## Proteome of mouse NIH3T3 fibroblasts treated with 50 ng/mL plant-produced human IGF-1-Fc

NIH3T3 mouse embryonic fibroblasts were grown for 72 hours with 50 ng/mL of human insulin-like growth factor 1 fused to a human antibody Fc domain, produced in Nicotiana benthamiana leaves and purified on Protein A. IGF-1 acts through the IGF-1 receptor to drive PI3K/AKT and MAPK signalling, promoting growth, proliferation and migration. Soluble proteins from bead-milled cell pellets in ammonium bicarbonate buffer were digested and measured by label-free LC-MS/MS on a QTOF instrument.

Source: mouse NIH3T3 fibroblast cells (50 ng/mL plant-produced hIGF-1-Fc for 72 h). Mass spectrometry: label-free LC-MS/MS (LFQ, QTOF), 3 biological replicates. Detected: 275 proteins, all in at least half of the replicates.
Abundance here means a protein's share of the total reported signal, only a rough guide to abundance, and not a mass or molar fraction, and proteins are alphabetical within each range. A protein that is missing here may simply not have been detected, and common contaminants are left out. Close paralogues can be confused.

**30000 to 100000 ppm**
- Actb Actin, cytoplasmic 1
- Eno1 Alpha-enolase
- Gapdh Glyceraldehyde-3-phosphate dehydrogenase
- H2bc7/H2bc3/Hist1h2bp/… Histone H2B type 1-F/J/L
- Hist1h2af/Hist1h2ao/H2ac13/… Histone H2A type 1-F

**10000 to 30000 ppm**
- Ahnak AHNAK nucleoprotein
- Cfl1 Cofilin-1
- H4c1 Histone H4
- Hspa8 Heat shock cognate 71 kDa protein
- Ldha L-lactate dehydrogenase A chain
- Pgam1 Phosphoglycerate mutase 1
- Pgk1 Phosphoglycerate kinase 1
- Pkm Pyruvate kinase PKM
- Ppia Peptidyl-prolyl cis-trans isomerase A
- S100a4 Protein S100-A4

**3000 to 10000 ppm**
- Actg1 Actin, cytoplasmic 2
- Akr1b1 Aldo-keto reductase family 1 member B1
- Aldoa Fructose-bisphosphate aldolase A
- Anxa5 Annexin A5
- Atox1 Copper transport protein ATOX1
- Atp5f1a ATP synthase F(1) complex subunit alpha, mitochondrial
- Atp5f1b ATP synthase F(1) complex catalytic subunit beta, mitochondrial
- Calm3/Calm2/Calm1 Calmodulin-3
- Calr Calreticulin
- Cs Citrate synthase, mitochondrial
- Eif5a Eukaryotic translation initiation factor 5A-1
- Esd S-formylglutathione hydrolase
- Got2 Aspartate aminotransferase, mitochondrial
- Gpi Glucose-6-phosphate isomerase
- H1-3 Histone H1.3
- H1-4 Histone H1.4
- H3c2 Histone H3.2
- Hnrnpa2b1 Heterogeneous nuclear ribonucleoproteins A2/B1
- Hnrnpa3 Heterogeneous nuclear ribonucleoprotein A3
- Hnrnpab Heterogeneous nuclear ribonucleoprotein A/B
- Hspa4 Heat shock 70 kDa protein 4
- Hspa9 Stress-70 protein, mitochondrial
- Hspe1 10 kDa heat shock protein, mitochondrial
- Lgals1 Galectin-1
- Mdh1 Malate dehydrogenase, cytoplasmic
- Mdh2 Malate dehydrogenase, mitochondrial
- Mif Macrophage migration inhibitory factor
- Ncl Nucleolin
- Nme2 Nucleoside diphosphate kinase B
- Npm1 Nucleophosmin
- P4hb Protein disulfide-isomerase
- Pdia3 Protein disulfide-isomerase A3
- Psap Prosaposin
- Ptma Prothymosin alpha
- Rack1 Small ribosomal subunit protein RACK1
- Ran GTP-binding nuclear protein Ran
- Rpl10a Large ribosomal subunit protein uL1
- Rpl11 Large ribosomal subunit protein uL5
- Rpl13 Large ribosomal subunit protein eL13
- Rpl14 Large ribosomal subunit protein eL14
- Rpl17 Large ribosomal subunit protein uL22
- Rpl18 Large ribosomal subunit protein eL18
- Rpl21 Large ribosomal subunit protein eL21
- Rpl22 Large ribosomal subunit protein eL22
- Rpl23 Large ribosomal subunit protein uL14
- Rpl23a Large ribosomal subunit protein uL23
- Rpl24 Large ribosomal subunit protein eL24
- Rpl27 Large ribosomal subunit protein eL27
- Rpl27a Large ribosomal subunit protein uL15
- Rpl28 Large ribosomal subunit protein eL28
- Rpl30 Large ribosomal subunit protein eL30
- Rpl31 Large ribosomal subunit protein eL31
- Rpl35 Large ribosomal subunit protein uL29
- Rpl4 Large ribosomal subunit protein uL4
- Rpl5 Large ribosomal subunit protein uL18
- Rpl6 Large ribosomal subunit protein eL6
- Rpl7 Large ribosomal subunit protein uL30
- Rpl7a Large ribosomal subunit protein eL8
- Rpl9 Large ribosomal subunit protein uL6
- Rplp2 Large ribosomal subunit protein P2
- Rps11 Small ribosomal subunit protein uS17
- Rps16 Small ribosomal subunit protein uS9
- Rps23 Small ribosomal subunit protein uS12
- Rps28 Small ribosomal subunit protein eS28
- Rps3a Small ribosomal subunit protein eS1
- Rps4x Small ribosomal subunit protein eS4
- Rps5 Small ribosomal subunit protein uS7
- Rps8 Small ribosomal subunit protein eS8
- Rpsa Small ribosomal subunit protein uS2
- S100a6 Protein S100-A6
- Sod1 Superoxide dismutase [Cu-Zn]
- Taldo1 Transaldolase
- Tmsb10 Thymosin beta-10
- Tmsb4x Thymosin beta-4
- Tpi1 Triosephosphate isomerase
- Tpm3 Tropomyosin alpha-3 chain
- Txn Thioredoxin
- Vim Vimentin
- Ywhae 14-3-3 protein epsilon
- Ywhaz 14-3-3 protein zeta/delta

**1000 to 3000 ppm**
- Acadl Long-chain specific acyl-CoA dehydrogenase, mitochondrial
- Acat1 Acetyl-CoA acetyltransferase, mitochondrial
- Acat2 Acetyl-CoA acetyltransferase, cytosolic
- Aco2 Aconitate hydratase, mitochondrial
- Ahcy Adenosylhomocysteinase
- Ahnak2 AHNAK nucleoprotein 2
- Akr1a1 Aldo-keto reductase family 1 member A1
- Akr1b8 Aldose reductase-related protein 2
- Anp32b Acidic leucine-rich nuclear phosphoprotein 32 family member B
- Anxa2 Annexin A2
- Anxa3 Annexin A3
- Atic Bifunctional purine biosynthesis protein ATIC
- Atp5f1d ATP synthase F(1) complex subunit delta, mitochondrial
- C1qbp Complement component 1 Q subcomponent-binding protein, mitochondrial
- Cavin1 Caveolae-associated protein 1
- Clic1 Chloride intracellular channel protein 1
- Cstb Cystatin-B
- Dpysl2 Dihydropyrimidinase-related protein 2
- Eef1a1/Eef1a2 Elongation factor 1-alpha 1
- Eef1b Elongation factor 1-beta
- Eef1d Elongation factor 1-delta
- Eef2 Elongation factor 2
- Etfa Electron transfer flavoprotein subunit alpha, mitochondrial
- Etfb Electron transfer flavoprotein subunit beta
- Fabp5 Fatty acid-binding protein 5
- Ganab Neutral alpha-glucosidase AB
- Glud1 Glutamate dehydrogenase 1, mitochondrial
- Gsn Gelsolin
- Gstm1 Glutathione S-transferase Mu 1
- H1-0 Histone H1.0
- H1-5 Histone H1.5
- H2ax Histone H2AX
- Hist2h2aa1/H2ac20 Histone H2A type 2-A
- Hmgb1 High mobility group protein B1
- Hnrnpa1 Heterogeneous nuclear ribonucleoprotein A1
- Hnrnpc Heterogeneous nuclear ribonucleoproteins C1/C2
- Hspa5 Endoplasmic reticulum chaperone BiP
- Hspd1 60 kDa heat shock protein, mitochondrial
- Idh2 Isocitrate dehydrogenase [NADP], mitochondrial
- Lap3 Cytosol aminopeptidase
- Me1 NADP-dependent malic enzyme
- Msn/Rdx Moesin
- Mtap S-methyl-5'-thioadenosine phosphorylase
- Myl6 Myosin light polypeptide 6
- Naca Nascent polypeptide-associated complex subunit alpha, muscle-specific form
- Nap1l1 Nucleosome assembly protein 1-like 1
- Nme1 Nucleoside diphosphate kinase A
- Nqo1 NAD(P)H dehydrogenase [quinone] 1
- Oat Ornithine aminotransferase, mitochondrial
- Oxct1 Succinyl-CoA:3-ketoacid coenzyme A transferase 1, mitochondrial
- Pa2g4 Proliferation-associated protein 2G4
- Park7 Parkinson disease protein 7 homolog
- Pcna Proliferating cell nuclear antigen
- Pebp1 Phosphatidylethanolamine-binding protein 1
- Pfn1 Profilin-1
- Ppa1 Inorganic pyrophosphatase
- Prdx6 Peroxiredoxin-6
- Prep Prolyl endopeptidase
- Psat1 Phosphoserine aminotransferase
- Psma2 Proteasome subunit alpha type-2
- Psma5 Proteasome subunit alpha type-5
- Psma6 Proteasome subunit alpha type-6
- Psma7/Psma8 Proteasome subunit alpha type-7
- Psmb1 Proteasome subunit beta type-1
- Psmb2 Proteasome subunit beta type-2
- Psmb3 Proteasome subunit beta type-3
- Ptms Parathymosin
- Ranbp1 Ran-specific GTPase-activating protein
- Rpl10/Rpl10l Large ribosomal subunit protein uL16
- Rpl12 Large ribosomal subunit protein uL11
- Rpl13a Large ribosomal subunit protein uL13
- Rpl15 Large ribosomal subunit protein eL15
- Rpl18a Large ribosomal subunit protein eL20
- Rpl19 Large ribosomal subunit protein eL19
- Rpl26 Large ribosomal subunit protein uL24
- Rpl29 Large ribosomal subunit protein eL29
- Rpl3 Large ribosomal subunit protein uL3
- Rpl32 Large ribosomal subunit protein eL32
- Rpl34 Large ribosomal subunit protein eL34
- Rpl35a Large ribosomal subunit protein eL33
- Rpl36 Large ribosomal subunit protein eL36
- Rpl36a Large ribosomal subunit protein eL42
- Rpl37a Large ribosomal subunit protein eL43
- Rpl38 Large ribosomal subunit protein eL38
- Rpl8 Large ribosomal subunit protein uL2
- Rplp1 Large ribosomal subunit protein P1
- Rps10 Small ribosomal subunit protein eS10
- Rps12 Small ribosomal subunit protein eS12
- Rps13 Small ribosomal subunit protein uS15
- Rps14 Small ribosomal subunit protein uS11
- Rps15a Small ribosomal subunit protein uS8
- Rps17 Small ribosomal subunit protein eS17
- Rps18 Small ribosomal subunit protein uS13
- Rps19 Small ribosomal subunit protein eS19
- Rps2 Small ribosomal subunit protein uS5
- Rps20 Small ribosomal subunit protein uS10
- Rps24 Small ribosomal subunit protein eS24
- Rps25 Small ribosomal subunit protein eS25
- Rps26 Small ribosomal subunit protein eS26
- Rps27a/Ubc Ubiquitin-ribosomal protein eS31 fusion protein
- Rps3 Small ribosomal subunit protein uS3
- Rps6 Small ribosomal subunit protein eS6
- Rps7 Small ribosomal subunit protein eS7
- Rps9 Small ribosomal subunit protein uS4
- S100a10 Protein S100-A10
- S100a11 Protein S100-A11
- Serbp1 SERPINE1 mRNA-binding protein 1
- Serpinb6 Serpin B6
- Set Protein SET
- Shmt2 Serine hydroxymethyltransferase, mitochondrial
- Ssb Lupus La protein homolog
- St13 Hsc70-interacting protein
- Stip1 Stress-induced-phosphoprotein 1
- Stmn1 Stathmin
- Sumo2/Sumo3 Small ubiquitin-related modifier 2
- Tkt Transketolase
- Tpm4 Tropomyosin alpha-4 chain
- Tuba1b/Tuba1c/Tuba4a Tubulin alpha-1B chain
- Tubb5 Tubulin beta-5 chain
- Tufm Elongation factor Tu, mitochondrial
- Vcp Transitional endoplasmic reticulum ATPase
- Ywhag 14-3-3 protein gamma
- Ywhaq 14-3-3 protein theta

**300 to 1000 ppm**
- Acot7 Cytosolic acyl coenzyme A thioester hydrolase
- Anp32e Acidic leucine-rich nuclear phosphoprotein 32 family member E
- Anxa6 Annexin A6
- Aprt Adenine phosphoribosyltransferase
- Calu Calumenin
- Caprin1 Caprin-1
- Cnbp CCHC-type zinc finger nucleic acid binding protein
- Csrp1 Cysteine and glycine-rich protein 1
- Dbi Acyl-CoA-binding protein
- Ddb1 DNA damage-binding protein 1
- Dld Dihydrolipoyl dehydrogenase, mitochondrial
- Dlst Dihydrolipoyllysine-residue succinyltransferase component of 2-oxoglutarate dehydrogenase complex, mitochondrial
- Fh Fumarate hydratase, mitochondrial
- Gars1 Glycine--tRNA ligase
- Gsto1 Glutathione S-transferase omega-1
- Gstp1/Gstp2 Glutathione S-transferase P 1
- H1-2 Histone H1.2
- H2az2/H2az1 Histone H2A.V
- Hmga1 High mobility group protein HMG-I/HMG-Y
- Hnrnph1 Heterogeneous nuclear ribonucleoprotein H
- Hsph1 Heat shock protein 105 kDa
- Idh1 Isocitrate dehydrogenase [NADP] cytoplasmic
- Lamp1 Lysosome-associated membrane glycoprotein 1
- Lamp2 Lysosome-associated membrane glycoprotein 2
- Ldhb L-lactate dehydrogenase B chain
- Lmna Prelamin-A/C
- Lta4h Leukotriene A-4 hydrolase
- Map4 Microtubule-associated protein 4
- Mt2 Metallothionein-2
- Myl12b/Myl9 Myosin regulatory light chain 12B
- Nasp Nuclear autoantigenic sperm protein
- Npepps Puromycin-sensitive aminopeptidase
- Pabpc1 Polyadenylate-binding protein 1
- Pgd 6-phosphogluconate dehydrogenase, decarboxylating
- Ppid Peptidyl-prolyl cis-trans isomerase D
- Psma1 Proteasome subunit alpha type-1
- Psma3 Proteasome subunit alpha type-3
- Psma4 Proteasome subunit alpha type-4
- Psmb4 Proteasome subunit beta type-4
- Psmb5 Proteasome subunit beta type-5
- Psmb6 Proteasome subunit beta type-6
- Ptgr1 Prostaglandin reductase 1
- Rad23b UV excision repair protein RAD23 homolog B
- Rbmxl1/Rbmx RNA binding motif protein, X-linked-like-1
- Rps15 Small ribosomal subunit protein uS19
- Rps21 Small ribosomal subunit protein eS21
- Rps27l/Rps27 Small ribosomal subunit protein eS27-like
- Sdha Succinate dehydrogenase [ubiquinone] flavoprotein subunit, mitochondrial
- Sod2 Superoxide dismutase [Mn], mitochondrial
- Syncrip Heterogeneous nuclear ribonucleoprotein Q
- Tpt1 Translationally-controlled tumor protein
- Tubb4b/Tubb4a Tubulin beta-4B chain
- Wdr1 WD repeat-containing protein 1
- Ybx1/Ybx3 Y-box-binding protein 1
- Ywhab 14-3-3 protein beta/alpha

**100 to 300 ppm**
- Casp3 Caspase-3
- Rrbp1 Ribosome-binding protein 1

The most abundant proteins are glycolytic enzymes (Gapdh, Eno1, Pkm, Pgk1, Ldha), cytoplasmic actin and core histones, typical of a shallow whole-cell proteome of a cultured line. Fibroblast-associated proteins such as S100-A4, vimentin and galectin-1 are prominent. Coverage is limited to a few hundred of the most abundant proteins.